== Glycine max NADH-cytochrome b5 reductase (GLYMA_05G008100) [I1K1F4] ==

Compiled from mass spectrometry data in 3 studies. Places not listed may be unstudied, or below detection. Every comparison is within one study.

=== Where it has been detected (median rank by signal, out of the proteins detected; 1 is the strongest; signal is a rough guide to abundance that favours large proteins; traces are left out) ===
  radicle [no. 380 of 3100 (1 study)]
  tofu [no. 560 of 1300 (1 study)]
  miso (microbial community with Glycine max) [no. 640 of 1200 (1 study)]
  leaf [no. 2600 of 7200 (1 study)]